# Suds3 (Sin3 histone deacetylase corepressor complex component SDS3) in Mus musculus

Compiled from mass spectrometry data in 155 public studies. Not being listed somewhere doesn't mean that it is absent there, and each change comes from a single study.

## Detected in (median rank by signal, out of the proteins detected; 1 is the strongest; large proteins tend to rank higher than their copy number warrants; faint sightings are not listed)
* pluripotent stem cells  no. 2000 of 7000 (1 study)
* Th2 cells  no. 2100 of 7200 (1 study)
* KP-1 cells  no. 1500 of 3600 (1 study)
* inhibitory forebrain neurons  no. 1700 of 3800 (1 study)
* intestinal crypts  no. 1800 of 4100 (1 study)
* microglia  no. 2400 of 7000 (5 studies, 1200 to 4100)
* hepatoma cells  no. 3000 of 8600 (1 study)
* T cells  no. 2700 of 6800 (2 studies, 2100 to 3300)
* activated splenocytes  no. 2400 of 5000 (1 study)
* CGR8 cells  no. 2800 of 6000 (1 study)
* mIMCD3 cells  no. 2700 of 5400 (1 study)
* KPK cells  no. 2200 of 3700 (1 study)
* naive CD4+ T cells  no. 2500 of 4500 (1 study)
* testis  no. 3500 of 8900 (2 studies)
* naive CD8+ T cells  no. 2600 of 4700 (2 studies, 2000 to 3200)
* natural killer cells  no. 2600 of 4600 (1 study)
* lung fibroblasts  no. 3200 of 7100 (1 study)
* bone marrow-derived macrophages  no. 3200 of 7000 (2 studies, 2900 to 3500)
* spinal cord macrophages  no. 3600 of 8400 (1 study)
* embryonic stem cells  no. 3000 of 5700 (16 studies, middle half 2200 to 3200)
* bone marrow inflammatory monocytes  no. 3200 of 6700 (1 study)
* spleen B cells  no. 3000 of 5900 (2 studies, 3000 to 3100)
* marginal zone B cells  no. 2800 of 4900 (1 study)
* splenic marginal zone B cells  no. 2800 of 4900 (1 study)
* hematopoietic progenitor cells  no. 3300 of 6600 (1 study)
* lymph node T cells  no. 3400 of 7000 (1 study)
* CD4+ T cells  no. 3400 of 7100 (7 studies, 3000 to 4800)
* kidney glomerulus  no. 3800 of 8800 (1 study)
* somites  no. 3600 of 7500 (1 study)
* B cells  no. 3400 of 6800 (2 studies, 3300 to 3500)
* embryo head  no. 3600 of 7400 (1 study)
* activated B cells  no. 3700 of 7800 (2 studies, 3300 to 4100)
* thymus  no. 3800 of 7900 (2 studies, 3700 to 3800)
* spinal cord stem cell cultures  no. 3700 of 7700 (1 study)
* mammary xenograft tumor (Homo sapiens with Mus musculus)  no. 3900 of 8100 (1 study)
* posterior presomitic mesoderm  no. 3700 of 7400 (1 study)
* lung neutrophils  no. 2800 of 4200 (1 study)
* spermatogonia  no. 3400 of 5900 (2 studies, 2800 to 3900)
* bone marrow neutrophils  no. 2900 of 4200 (1 study)
* neural retina  no. 3500 of 6200 (2 studies, 3300 to 3700)
* B16-F10 cells  no. 3800 of 7400 (1 study)
* anterior presomitic mesoderm  no. 3900 of 7500 (1 study)
* NIH-3T3 cells  no. 3600 of 6200 (2 studies, 3200 to 3900)
* CD8+ T cells  no. 3800 of 6800 (9 studies, middle half 3400 to 4000)
* splenic red pulp macrophages  no. 3700 of 6400 (1 study)
* liver-recruited macrophages  no. 3200 of 4600 (1 study)
* glomerulus  no. 4000 of 7400 (2 studies, 3900 to 4200)
* colon epithelium (Mus musculus with Citrobacter rodentium)  no. 3800 of 6300 (1 study)
* ML-1 cells  no. 4000 of 7000 (1 study)
* blood progenitor cells  no. 4400 of 8300 (1 study)
* lung adenocarcinoma cells  no. 3600 of 5500 (1 study)
* gastruloids  no. 3500 of 5000 (1 study)
* E0771 cells  no. 3900 of 6000 (1 study)
* glomeruli  no. 4900 of 9700 (1 study)
* head  no. 3800 of 5800 (1 study)
* tenocytes  no. 4000 of 6200 (1 study)
* retina  no. 4200 of 6700 (4 studies, 2300 to 5000)
* cytotoxic T cells  no. 4300 of 6800 (3 studies, 4200 to 4400)
* embryo  no. 3900 of 5700 (1 study)
* γδT17 cells  no. 4100 of 6100 (1 study)
* fibroblasts  no. 4700 of 7900 (1 study)
* RAW264.7 cells  no. 4000 of 5700 (2 studies, 3700 to 4300)
* embryonic fibroblasts  no. 4300 of 6700 (8 studies, middle half 3600 to 4700)
* brain endothelial cells  no. 4500 of 7200 (1 study)
* cultured microglia  no. 4400 of 7000 (1 study)
* MutuDC cells  no. 4300 of 6400 (1 study)
* mast cells  no. 4300 of 6600 (1 study)
* IMG microglial cells  no. 4700 of 7700 (2 studies, 4100 to 5300)
* mini-oocytes  no. 4200 of 6000 (1 study)
* thoracic aorta  no. 4800 of 7900 (1 study)
* colon epithelial cells  no. 4500 of 6800 (3 studies, 3100 to 4600)
* liver  no. 4600 of 7200 (4 studies, 3000 to 6700)
* ovary  no. 4900 of 7900 (1 study)
* immortalized bone marrow-derived macrophages  no. 4400 of 6300 (1 study)
* peritoneal macrophages  no. 4600 of 6800 (1 study)
* Neuro-2a cells  no. 4800 of 7200 (2 studies, 4500 to 5000)
* primary neurons  no. 5400 of 9200 (1 study)
* BV-2 cells  no. 5200 of 8100 (1 study)
* spermatocytes  no. 4800 of 7000 (1 study)
* spleen  no. 5300 of 8200 (4 studies, 4000 to 5600)
* lung  no. 5300 of 8000 (2 studies, 4000 to 6700)
* MIN6 cells  no. 5500 of 8300 (1 study)
* brain  no. 6300 of 10000 (2 studies, 5800 to 6900)
* kidney  no. 6500 of 11000 (1 study)

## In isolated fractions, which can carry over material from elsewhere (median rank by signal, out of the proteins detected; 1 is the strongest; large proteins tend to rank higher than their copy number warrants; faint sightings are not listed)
* embryonic stem cells, nucleus  no. 800 of 6700 (1 study)
* embryonic fibroblasts, chromatin gradient fraction 2  no. 530 of 1900 (1 study)
* embryonic stem cells, chromatin  no. 1100 of 6100 (2 studies)
* pluripotent stem cells, chromatin  no. 1100 of 5600 (1 study)
* embryonic stem cells, nuclear extract  no. 1000 of 3800 (1 study)
* C2C12 cells, nucleus  no. 1400 of 5800 (1 study)

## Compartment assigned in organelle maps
* nucleus  liver
* nuclear chromatin  E14TG2a cells
* chromatin  E14TG2a cells

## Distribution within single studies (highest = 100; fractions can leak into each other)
* microglia 100, cultured microglia 14, BV-2 cells 12
* fractions of neural stem cells: nucleus 100, whole 38, cytosol 27

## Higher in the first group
* mouse embryonic fibroblasts and early iPSC colonies during reprogramming with Yamanaka factors | CYLD-deficient vs wild-type, day 3 of reprogramming | 1.7x (n=3)
* mouse embryonic fibroblasts and early iPSC colonies during reprogramming with Yamanaka factors | CYLD-deficient vs wild-type, day 4 of reprogramming | 1.8x (n=3)
* mouse E14Tg2a embryonic stem cells | 2iL to serum/LIF for 3 days vs 2iL | 1.5x (n=3)
* mouse E14Tg2a embryonic stem cells | 2iL to serum/LIF for 7 days vs 2iL | 2x (n=3)
* mouse kidney medullary (KM) cells | ethanol vs untreated, in wild-type cells | quantified only in WT EtOH (n=3)

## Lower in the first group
* B cells purified from lymph nodes of adult C57BL/6 mice | anti-IgM + anti-CD40 (40 h) vs naive | 1.6x (n=3)
* B cells purified from lymph nodes of adult C57BL/6 mice | anti-IgM + anti-CD40 + IL-4 (40 h) vs naive | 1.6x (n=3)
* B cells purified from lymph nodes of adult C57BL/6 mice | anti-IgM + IL-4 (40 h) vs naive | 1.8x (n=3)
* membrane fraction of bone marrow cells from INR leukemic mice co-cultured with bone marrow endothelial cells | Compound 27 Elovl1 inhibitor (7 days) vs vehicle | 2.1x (n=3)
* brain of C57BL/6J mice | 4 weeks vs 1 week of age | 1.6x (n=9)
* CD8 T cells from spleen of mice | Ant2 knockout vs wild type | quantified only in Wild type (n=5)
* CD8+ T cells from wild-type mice | CD3/CD28 stimulation for 48 h vs not stimulated, Foxk1 knockout | 2.4x (n=4)
* mouse embryonic stem cell-derived gastruloids | 96 h vs 0 h | 1.6x (n=3)
* mouse embryonic stem cell-derived gastruloids | 120 h vs 0 h | 1.7x (n=3)
* cultured primary mouse mast cells | IgE, IL-4 and IL-33 vs untreated | 1.8x (n=4)
* primary myoblasts isolated from mouse gastrocnemius muscle and expanded in culture | ERK inhibitor (24 h) vs DMSO | quantified only in DMSO control (n=3)
* in vitro polarised CD4+ T cells from spleen and lymph nodes of mice | HDAC1 knockout vs wild type, under classical Th2 polarisation | 1.6x (n=4)
* in vitro polarised CD4+ T cells from spleen and lymph nodes of mice | HDAC1 knockout vs wild type, under pathogenic Th2 polarisation | 1.6x (n=3)

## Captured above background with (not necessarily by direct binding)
* anti-FLAG pull-downs from mouse embryonic fibroblasts | HDAC1-FLAG pull-down vs control pull-down | quantified only in HDAC1-FLAG (n=4)
* anti-GFP pull-downs from nuclear extracts of mouse E14 embryonic stem cells | Mta2-GFP pull-down vs untagged control pull-down | quantified only in Mta2 bait (n=3, technical repeats)
* anti-TET1 ChIP-MS pull-downs from mouse embryonic stem cells grown in serum plus LIF | TET1 pull-down from wild-type cells vs Tet1 knockout cells | quantified only in wild type (n=3)
* anti-FLAG pull-downs from nuclear extracts of mouse embryonic stem cells | Flag-SUZ12-L pull-down vs untagged Suz12 knockout | quantified only in SUZ12-L rescue (n=3)
* anti-FLAG pull-downs from Hdac1/2 double-knockout mouse embryonic stem cells | wild-type HDAC1-Flag pull-down vs no-rescue control pull-down | quantified only in HDAC1 WT (n=4)
* anti-HA pull-downs from mouse N2a cells | BAH-domain-deleted BAHCC1-HA pull-down vs empty vector | quantified only in deltaBAH BAHCC1 (n=3)

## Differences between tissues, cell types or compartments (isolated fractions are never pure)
* mouse neural stem cells | nucleus vs whole cell input | 2.5x higher (n=4)
* mouse neural stem cells | nucleus vs cytosol | 3.3x higher (n=4)

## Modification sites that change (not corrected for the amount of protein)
* S234 phosphorylation (Q8BR65): mouse Ba/F3 pro-B cells expressing JAK2 V617F | MEK inhibitor vs DMSO | 1.5x higher (n=4)
* S234 phosphorylation (Q8BR65): mouse Ba/F3 pro-B cells expressing JAK2 V617F | Ybx1 shRNA knockdown vs non-targeting shRNA | 1.8x higher (n=4)
* S236 phosphorylation (Q8BR65): mouse Ba/F3 pro-B cells expressing JAK2 | JAK2 V617F vs wild-type JAK2, both untreated | 1.6x higher (n=4)
* S236 phosphorylation (Q8BR65): mouse Ba/F3 pro-B cells expressing JAK2 | EPO vs untreated, wild-type JAK2 | 1.6x higher (n=4)
* S39 phosphorylation (Q8BR65): mouse Ba/F3 pro-B cells expressing JAK2 | JAK2 V617F vs wild-type JAK2, both untreated | 14x higher (n=4)
* S39 phosphorylation (Q8BR65): mouse Ba/F3 pro-B cells expressing JAK2 | EPO vs untreated, wild-type JAK2 | 15x higher (n=4)
* S45 phosphorylation (Q8BR65): mouse Ba/F3 pro-B cells expressing JAK2 | ruxolitinib and EPO vs EPO alone, wild-type JAK2 | 1.9x lower (n=4)
* S45 phosphorylation (Q8BR65): ULK1/ULK2 double knockout mouse embryonic fibroblasts | HBSS starvation (1 h) vs fed DMEM, in ULK1-re-expressing cells | 1.7x lower (n=5)
* S45 phosphorylation (Q8BR65): hippocampus of adult male C57BL/6N mice | pilocarpine-induced status epilepticus vs mock treatment, both 24 h after, diazepam given to both | 1.4x higher (n=4)
* T244 phosphorylation (Q8BR65): 3T3-L1 adipocytes differentiated in culture from fibroblasts | BCNU and auranofin (2 h) vs untreated, both stimulated with insulin | 2.4x higher (n=4)
* T244 phosphorylation (Q8BR65): mouse Ba/F3 pro-B cells expressing JAK2 | JAK2 V617F vs wild-type JAK2, both untreated | 1.5x lower (n=4)